Arabidopsis thaliana At4g28100, Uncharacterized GPI-anchored protein At4g28100

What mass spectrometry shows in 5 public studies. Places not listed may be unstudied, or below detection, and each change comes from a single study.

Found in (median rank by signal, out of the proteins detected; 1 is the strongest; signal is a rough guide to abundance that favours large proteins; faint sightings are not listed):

seed	#2500 of 7800 (1 study)
leaf	#2900 of 4300 (1 study)
whole plant	#5300 of 10000 (1 study)

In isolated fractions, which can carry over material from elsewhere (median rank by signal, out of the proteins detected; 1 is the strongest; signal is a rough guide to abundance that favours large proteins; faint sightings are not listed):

seed, polysomes	#890 of 6400 (1 study)
seed, monosomes	#1600 of 5900 (1 study)

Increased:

Cvi-0 vs Col-0, imbibed seeds, monosomal fraction — seeds of Arabidopsis thaliana accession Cvi-0 vs seeds of Arabidopsis thaliana accession Col-0 — 2.9-fold (n=3)

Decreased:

snap33-1 mutant vs wild type — 12-day-old Arabidopsis thaliana seedlings — 1.6-fold (n=3)